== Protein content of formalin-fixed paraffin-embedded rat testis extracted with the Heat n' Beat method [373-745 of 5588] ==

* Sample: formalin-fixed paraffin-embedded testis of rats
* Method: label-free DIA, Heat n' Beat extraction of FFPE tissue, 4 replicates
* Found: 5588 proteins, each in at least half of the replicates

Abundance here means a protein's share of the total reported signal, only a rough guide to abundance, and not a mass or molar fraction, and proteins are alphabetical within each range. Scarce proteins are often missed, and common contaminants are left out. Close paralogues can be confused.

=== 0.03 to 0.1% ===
* Large ribosomal subunit protein eL28 (AABR07016623.1)
* Low molecular weight phosphotyrosine protein phosphatase (Acp1)
* Long-chain-fatty-acid--CoA ligase ACSBG1 (Acsbg1)
* Alpha-centractin (Actr1a)
* Acidic leucine-rich nuclear phosphoprotein 32 family member B (Anp32b)
* AP-2 complex subunit beta (Ap2b1)
* Argininosuccinate lyase (Asl)
* Bifunctional purine biosynthesis protein ATIC (Atic)
* ATP synthase F(1) complex subunit gamma, mitochondrial (Atp5f1c)
* ATP synthase F(1) complex subunit epsilon, mitochondrial (Atp5f1e)
* Barrier-to-autointegration factor (Banf1)
* Complement C3 (C3)
* F-actin-capping protein subunit alpha-2 (Capza2)
* Chaperonin containing TCP1 subunit 6B (Cct6b)
* CDGSH iron-sulfur domain-containing protein 1 (Cisd1)
* Calmegin (Clgn)
* CCHC-type zinc finger nucleic acid binding protein (Cnbp)
* Cytochrome c oxidase subunit 4 isoform 1, mitochondrial (Cox4i1)
* Citrate synthase (Cs)
* Cysteine and glycine-rich protein 1 (Csrp1)
* Cytochrome c, testis-specific (Cyct)
* Diazepam-binding inhibitor-like 5 (Dbil5)
* N(G),N(G)-dimethylarginine dimethylaminohydrolase 1 (Ddah1)
* Damage-specific DNA binding protein 1 (Ddb1)
* RNA helicase (Ddx3x)
* ATP-dependent RNA helicase A (Dhx9)
* Dihydrolipoyllysine-residue succinyltransferase component of 2-oxoglutarate dehydrogenase complex, mitochondrial (Dlst)
* Dihydropyrimidinase-related protein 2 (Dpysl2)
* Protein Dr1 (Dr1)
* Cytoplasmic dynein 1 heavy chain 1 (Dync1h1)
* Dynein light chain 1, cytoplasmic (Dynll1)
* Eukaryotic initiation factor 4A-III (Eif4a3)
* Eukaryotic translation initiation factor 6 (Eif6)
* Elongin-B (Elob)
* Transmembrane protein 107 (ENSRNOG00000067865)
* Enhancer of rudimentary homolog (Erh)
* RNA-binding protein EWS (Ewsr1)
* Far upstream element-binding protein 1 (Fubp1)
* G kinase-anchoring protein 1 (Gkap1)
* GLIPR1 like 1 (Glipr1l1)
* Glutathione S-transferase alpha-5 (Gsta5)
* Glutathione S-transferase, theta 3 (Gstt3)
* Histone H1.5 (H1-5)
* Hydroxyacyl-coenzyme A dehydrogenase, mitochondrial (Hadh)
* Trifunctional enzyme subunit alpha, mitochondrial (Hadha)
* High mobility group protein B2 (Hmgb2l2)
* Heterogeneous nuclear ribonucleoprotein H2 (Hnrnph1)
* Heterogeneous nuclear ribonucleoprotein H2 (Hnrnph2)
* Heterogeneous nuclear ribonucleoprotein H3 (Hnrnph3)
* Heterogeneous nuclear ribonucleoprotein Q (Hnrnpr)
* Peroxisomal multifunctional enzyme type 2 (Hsd17b4)
* Heat shock 70 kDa protein 1A (Hspa1a)
* Isocitrate dehydrogenase [NADP] cytoplasmic (Idh1)
* MICOS complex subunit MIC60 (Immt)
* Importin 4 (Ipo4)
* KH domain-containing, RNA-binding, signal transduction-associated protein 1 (Khdrbs1)
* LOC103694557
* Mitogen-activated protein kinase 3 (Mapk3)
* Protein MENT (Ment)
* LRP chaperone MESD (Mesd)
* Myelin expression factor 2 (Myef2)
* Myosin light chain 9 (Myl9)
* Normal mucosa of esophagus-specific gene 1 protein (Nmes1)
* Nucleoplasmin-3 (Npm3)
* Nuclear transport factor 2 (Nutf2)
* Succinyl-CoA:3-ketoacid coenzyme A transferase 2A, mitochondrial (Oxct2a)
* Protein disulfide-isomerase (P4hb)
* Polyadenylate-binding protein 2 (Pabpn1)
* Programmed cell death protein 5 (Pdcd5)
* Pyruvate dehydrogenase E1 component subunit alpha, testis-specific form, mitochondrial (Pdha2)
* ATP-dependent 6-phosphofructokinase (Pfkp)
* Prohibitin-2 (Phb2)
* Serine/threonine-protein phosphatase PP1-beta catalytic subunit (Ppp1cb)
* cAMP-dependent protein kinase type I-alpha regulatory subunit (Prkar1a)
* Glucosidase 2 subunit beta (Prkcsh)
* Proteasome subunit alpha type-2 (Psma2)
* Proteasome subunit alpha type-4 (Psma4)
* Proteasome subunit alpha type-6 (Psma6)
* Proteasome subunit beta (Psmb5)
* 26S proteasome regulatory subunit 4 (Psmc1)
* Paraspeckle component 1 (Pspc1)
* Serine/threonine-protein phosphatase 2A activator (Ptpa)
* Ras-related protein Rab-14 (Rab14)
* Ras-related protein Rap-1b (Rap1b)
* RNA-binding motif protein, X chromosome retrogene-like (Rbmxrtl)
* 2-iminobutanoate/2-iminopropanoate deaminase (Rida)
* Ribonuclease inhibitor (Rnh1)
* Aminopeptidase B (Rnpep)
* Large ribosomal subunit protein uL5 (Rpl11)
* Large ribosomal subunit protein uL22 (Rpl17)
* Large ribosomal subunit protein eL30 (Rpl30)
* Large ribosomal subunit protein uL4 (Rpl4-ps1)
* Small ribosomal subunit protein uS12 (Rps23)
* Small ribosomal subunit protein eS27-like (Rps27l)
* Alpha-1-antiproteinase (Serpina1)
* Protein SET (Set)
* ADP/ATP translocase (Slc25a31)
* Sperm mitochondrial-associated cysteine-rich protein (Smcp)
* U1 small nuclear ribonucleoprotein 70 kDa (Snrnp70)
* Small nuclear ribonucleoprotein-associated protein B (Snrpb)
* Sorbitol dehydrogenase (Sord)
* Stom
* Succinate--CoA ligase [ADP/GDP-forming] subunit alpha, mitochondrial (Suclg1)
* Testis expressed 101 (Tex101)
* Tmpo
* Testis-specific serine kinase substrate (Tsks)
* Ubiquitin-like modifier-activating enzyme 1 (Uba1)
* Charged multivesicular body protein 2A (Ube2m)
* Ubiquitin carboxyl-terminal hydrolase isozyme L3 (Uchl3)
* Cytochrome b-c1 complex subunit Rieske, mitochondrial (Uqcrfs1)
* Valine--tRNA ligase (Vars1)
* Y box binding protein 1, pseudogene 20 (Ybx1-ps20)

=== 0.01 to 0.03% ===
* Mth938 domain-containing protein (Aamdc)
* Angiotensin-converting enzyme (Ace)
* Actinin, alpha 1 (Actn1)
* Alpha-actinin-4 (Actn4)
* Alcohol dehydrogenase 1 (Adh1)
* Adenosine kinase (Adk)
* Adenylate kinase 2, mitochondrial (Ak2)
* A-kinase anchor protein 12 (Akap12)
* A-kinase anchoring protein 4 (Akap4)
* Akr1b8
* Aflatoxin B1 aldehyde reductase member 2 (Akr7a2)
* Aldo-keto reductase family 7 member A3 (Akr7a3)
* Methylmalonate-semialdehyde/malonate-semialdehyde dehydrogenase [acylating], mitochondrial (Aldh6a1)
* Aly/REF export factor (Alyref)
* Acidic leucine-rich nuclear phosphoprotein 32 family member A (Anp32a)
* Annexin A2 (Anxa2)
* Annexin (Anxa6)
* ADP-ribosylation factor 4 (Arf4)
* NAD(P)(+)--arginine ADP-ribosyltransferase (Art3)
* Asparagine synthetase [glutamine-hydrolyzing] (Asns)
* Copper transport protein ATOX1 (Atox1)
* Sodium/potassium-transporting ATPase subunit alpha-1 (Atp1a1)
* ATPase inhibitor, mitochondrial (Atp5if1)
* ATP synthase F(0) complex subunit e, mitochondrial (Atp5me)
* ATP synthase F(0) complex subunit f, mitochondrial (Atp5mf)
* ATP synthase peripheral stalk subunit b, mitochondrial (Atp5pb)
* ATP synthase peripheral stalk subunit d, mitochondrial (Atp5pd)
* ATP synthase peripheral stalk subunit F6, mitochondrial (Atp5pf)
* V-type proton ATPase catalytic subunit A (Atp6v1a)
* V-type proton ATPase subunit B, brain isoform (Atp6v1b2)
* Brain abundant, membrane attached signal protein 1 (Basp1)
* Branched-chain-amino-acid aminotransferase, mitochondrial (Bcat2)
* Biglycan (Bgn)
* Flavin reductase (NADPH) (Blvrb)
* 3'(2'),5'-bisphosphate nucleotidase 1 (Bpnt1)
* Basigin (Bsg)
* Similar to human chromosome 13 open reading frame 46 (C16h13orf46)
* Calcyclin-binding protein (Cacybp)
* Calmodulin 1 (Calm2)
* Calcium/calmodulin-dependent protein kinase type IV (Camk4)
* F-actin-capping protein subunit beta (Capzb)
* Calcium-regulated heat stable protein 1 (Carhsp1)
* CD59 glycoprotein (Cd59)
* Ces1f
* Creatine kinase B-type (Ckb)
* Clathrin light chain A (Clta)
* Clusterin (Clu)
* Collagen alpha-1(II) chain (Col2a1)
* Coatomer subunit beta' (Copb2)
* COP9 signalosome complex subunit 3 (Cops3)
* COP9 signalosome complex subunit 8 (Cops8)
* Carnitine O-palmitoyltransferase 2, mitochondrial (Cpt2)
* Carnitine O-acetyltransferase (Crat)
* non-specific serine/threonine protein kinase (Csnk1a1)
* Cytochrome c-1 (Cyc1)
* Cytochrome c, somatic (Cycs)
* CYFIP related Rac1 interactor B (Cyrib)
* Aspartate--tRNA ligase, cytoplasmic (Dars1)
* Dynactin subunit 2 (Dctn2)
* ATP-dependent RNA helicase DDX1 (Ddx1)
* ATP-dependent RNA helicase DHX30 (Dhx30)
* Dihydrolipoyl dehydrogenase, mitochondrial (Dld)
* Dynein axonemal assembly factor 1 (Dnaaf1)
* DnaJ homolog subfamily A member 2 (Dnaja2)
* DnaJ (Hsp40) homolog, subfamily A, member 4 (Dnaja4)
* DnaJ homolog subfamily B member 11 (Dnajb11)
* Dipeptidase 3 (Dpep3)
* Dr1-associated corepressor (Drap1)
* Dync1i2
* Delta(3,5)-Delta(2,4)-dienoyl-CoA isomerase, mitochondrial (Ech1)
* Enoyl-CoA delta isomerase 1, mitochondrial (Eci1)
* Enhancer of mRNA-decapping protein 4 (Edc4)
* Elongation factor 1-alpha 2 (Eef1a2)
* Eukaryotic translation initiation factor 1, pseudogene 8 (Eif1)
* Eukaryotic initiation factor 4A-II (Eif4a2)
* ENSRNOG00000070978
* Erythrocyte membrane protein band 4.1-like 2 (Epb41l2)
* Bifunctional glutamate/proline--tRNA ligase (Eprs1)
* Erlin-2 (Erlin2)
* Espin (Espn)
* Ethe1
* Fatty acid synthase (Fasn)
* Small ribosomal subunit protein eS30 (Fau)
* Fibulin-5 (Fbln5)
* Peptidyl-prolyl cis-trans isomerase FKBP4 (Fkbp4)
* Flna
* Ferritin (Fthl17b)
* Tissue alpha-L-fucosidase (Fuca1)
* Glucosidase II alpha subunit (Ganab)
* Glycine--tRNA ligase (Gars1)
* ATPase Get3 (Get3)
* ARF GTPase-activating protein GIT1 (Git1)
* Lactoylglutathione lyase (Glo1)
* Ganglioside GM2 activator (Gm2a)
* Aspartate aminotransferase, mitochondrial (Got2)
* Glycerol-3-phosphate dehydrogenase [NAD(+)], cytoplasmic (Gpd1)
* Glycerol-3-phosphate dehydrogenase, mitochondrial (Gpd2)
* Glutathione S-transferase alpha-1 (Gsta1)
* Glutathione S-transferase omega-1 (Gsto1)
* Histone H3.3 (H3-3b)
* 2-Hydroxyacid oxidase 2 (Hao2)
* Histidine--tRNA ligase, cytoplasmic (Hars1)
* Hepatoma-derived growth factor (Hdgf)
* hexokinase (Hk1)
* Heterogeneous nuclear ribonucleoprotein U-like 1 (Hnrnpul1)
* Heterogeneous nuclear ribonucleoprotein U-like 2 (Hnrnpul2)
* Hemopexin (Hpx)
* Heat shock 70 kDa protein 1-like (Hspa1l)
* Isocitrate dehydrogenase [NAD] subunit, mitochondrial (Idh3a)
* Interleukin enhancer-binding factor 3 (Ilf3)
* Inositol-1-monophosphatase (Impa1)
* Lysine--tRNA ligase (Kars1)
* Far upstream element-binding protein 2 (Khsrp)
* Importin subunit alpha (Kpna2)
* Keratin, type II cytoskeletal 8 (Krt8)
* Laminin subunit gamma 3 (Lamc3)
* Cytosol aminopeptidase (Lap3)
* Lman2
* Lamin A/C (Lmna)
* Lamin-B1 (Lmnb1)
* Leucine rich repeat containing 47 (Lrrc47)
* Lumican (Lum)
* Ly6/Plaur domain containing 4 (Lypd4)
* Microtubule-associated protein (Map4)
* Microtubule-associated protein RP/EB family member 1 (Mapre1)
* Malectin (Mlec)
* Metallothionein-2 (Mt2)
* Myotrophin (Mtpn)
* Murinoglobulin 1 (Mug1)
* Myosin-10 (Myh10)
* Myosin-10 (Myh11)
* Myosin-7 (Myh7)
* Myosin-9 (Myh9)
* Nucleosome assembly protein 1-like 1 (Nap1l1)
* Nucleosome assembly protein 1-like 4 (Nap1l4)
* NAD(P)H-hydrate epimerase (Naxe)
* Ndufs1
* Nnt
* NSFL1 cofactor p47 (Nsfl1c)
* Nucleoside-triphosphatase, cancer-related (Ntpcr)
* 2-oxoglutarate dehydrogenase complex component E1 (Ogdh)
* Ubiquitin thioesterase OTUB1 (Otub1)
* Polyadenylate-binding protein (Pabpc4)
* Platelet-activating factor acetylhydrolase IB subunit alpha (Pafah1b1)
* PDZ binding kinase (Pbk)
* Protein-L-isoaspartate(D-aspartate) O-methyltransferase (Pcmt1)
* Proliferating cell nuclear antigen (Pcna)
* Programmed cell death 2-like (Pdcd2l)
* Programmed cell death 6-interacting protein (Pdcd6ip)
* Profilin-2 (Pfn2)
* 6-phosphogluconolactonase (Pgls)
* Membrane-associated progesterone receptor component 2 (Pgrmc2)
* Prohibitin 1 (Phb1)
* Piwi-like protein 2 (Piwil2)
* Purine nucleoside phosphorylase (Pnp)
* Peptidyl-prolyl cis-trans isomerase (Ppia-ps13)
* Serine/threonine-protein phosphatase PP1-gamma catalytic subunit (Ppp1cc)
* Protein phosphatase 1 regulatory subunit 7 (Ppp1r7)
* Serine/threonine-protein phosphatase 2A catalytic subunit alpha isoform (Ppp2ca)
* Protein phosphatase 2 scaffold subunit A alpha (Ppp2r1a)
* Peroxiredoxin-4 (Prdx4)
* Peroxiredoxin-5, mitochondrial (Prdx5)
* Peroxiredoxin-6 (Prdx6)
* Protein arginine N-methyltransferase 1 (Prmt1)
* Pre-mRNA-processing factor 19 (Prpf19)
* Ribose-phosphate pyrophosphokinase 2 (Prps2)
* Phosphoserine aminotransferase (Psat1)
* Proteasome subunit alpha type (Psma8)
* Proteasome subunit beta type-2 (Psmb2)
* Proteasome subunit beta type-7 (Psmb7)
* 26S proteasome regulatory subunit 7 (Psmc2)
* Psmc3
* 26S proteasome regulatory subunit 8 (Psmc5)
* 26S proteasome regulatory subunit 10B (Psmc6)
* 26S proteasome non-ATPase regulatory subunit 1 (Psmd1)
* 26S proteasome non-ATPase regulatory subunit 11 (Psmd11)
* 26S proteasome non-ATPase regulatory subunit 13 (Psmd13)
* Proteasome (Prosome, macropain) 26S subunit, non-ATPase, 14 (Psmd14)
* 26S proteasome non-ATPase regulatory subunit 2 (Psmd2)
* 26S proteasome non-ATPase regulatory subunit 8 (Psmd8)
* 26S proteasome non-ATPase regulatory subunit 9 (Psmd9)
* Polypyrimidine tract-binding protein 1 (Ptbp1)
* Polypyrimidine tract-binding protein 2 (Ptbp2)
* 15-oxoprostaglandin 13-reductase (Ptgr3)
* Uncharacterized protein C9orf40 homolog (Q66H24)
* small monomeric GTPase (Rab1b)
* small monomeric GTPase (Rab2a)
* UV excision repair protein RAD23 homolog B (Rad23b)
* DNA repair protein RAD50 (Rad50)
* Rbbp4
* RNA-binding protein 14 (Rbm14)
* Ropporin-1 (Ropn1)
* Ribosomal protein (Rpl10al1)
* Large ribosomal subunit protein eL21 (Rpl21)
* Ab2-073 (Rpl7-ps3)
* Dolichyl-diphosphooligosaccharide--protein glycosyltransferase subunit 2 (Rpn2)
* Small ribosomal subunit protein eS10 (Rps10)
* Small ribosomal subunit protein eS17 (Rps17)
* Small ribosomal subunit protein eS24 (Rps24)
* Small ribosomal subunit protein eS25 (Rps25)
* RNA-splicing ligase RtcB homolog (Rtcb)
* Scaffold attachment factor B (Safb)
* Sorting and assembly machinery component 50 homolog (Samm50)
* SAP domain-containing ribonucleoprotein (Sarnp)
* Succinate dehydrogenase [ubiquinone] flavoprotein subunit, mitochondrial (Sdha)
* Protein transport protein Sec31A (Sec31a)
* Methanethiol oxidase (Selenbp1)
* Sf3b2
* Splicing factor 3B subunit 3 (Sf3b3)
* Endophilin-A3 (Sh3gl3)
* Skp1
* ADP/ATP translocase 1 (Slc25a4)
* ADP/ATP translocase 2 (Slc25a5)
* long-chain-fatty-acid--CoA ligase (Slc27a1)
* Amino acid transporter heavy chain SLC3A2 (Slc3a2)
* U1 small nuclear ribonucleoprotein A (Snrpa)
* Snrpd1
* Small nuclear ribonucleoprotein Sm D2 (Snrpd2)
* Small nuclear ribonucleoprotein F (Snrpf)
* Superoxide dismutase [Mn], mitochondrial (Sod2)
* Sperm acrosome associated 9 (Spaca9)
* Hyaluronidase PH-20 (Spam1)
* Mitochondria-eating protein (Spata18)
* Spectrin beta chain (Sptbn1)
* Serine/arginine repetitive matrix 2 (Srrm2)
* Serine and arginine rich splicing factor 10 (Srsf10)
* SS nuclear autoantigen 1 (Ssna1)
* Syntaxin-12 (Stx12)
* Protein SGT1 homolog (Sugt1)
* Small ubiquitin-related modifier 2 (Sumo2)
* TAR DNA-binding protein 43 (Tardbp)
* Tubulin-folding cofactor B (Tbcb)
* Tudor domain-containing protein 6 (Tdrd6)
* Tudor domain-containing protein 7 (Tdrd7)
* Protein-glutamine gamma-glutamyltransferase 2 (Tgm2)
* Transmembrane emp24 domain-containing protein 10 (Tmed10)
* Transmembrane emp24 domain-containing protein 2 (Tmed2)
* Transmembrane p24 trafficking protein 4 (Tmed4)
* Thioredoxin-related transmembrane protein 4 (Tmx4)
* Mitochondrial import receptor subunit TOM34 (Tomm34)
* Tropomyosin alpha-4 chain (Tpm4)
* Tsn
* Thiosulfate sulfurtransferase (Tst)
* Txnrd3
* U2 small nuclear RNA auxiliary factor 1 (U2af1)
* U2af2
* E2 ubiquitin-conjugating enzyme (Ube2l3)
* Ubiquilin 1 (Ubqln1)
* UBX domain-containing protein 1 (Ubxn1)
* Regulator of nonsense transcripts 1 (Upf1)
* Ubiquitin carboxyl-terminal hydrolase (Usp5)
* Ubiquitin carboxyl-terminal hydrolase 7 (Usp7)
* Synaptic vesicle membrane protein VAT-1 homolog (Vat1)
* Vacuolar protein sorting 13 homolog A (Vps13a)
* Vacuolar protein sorting-associated protein 35 (Vps35)
* WD repeat-containing protein 1 (Wdr1)
* WD repeat domain 54 (Wdr54)
* WD repeat domain 62 (Wdr62)
* Methylosome protein WDR77 (Wdr77)
* 14-3-3 protein eta (Ywhah)
* E3 ubiquitin-protein ligase ZNRF2 (Znrf2)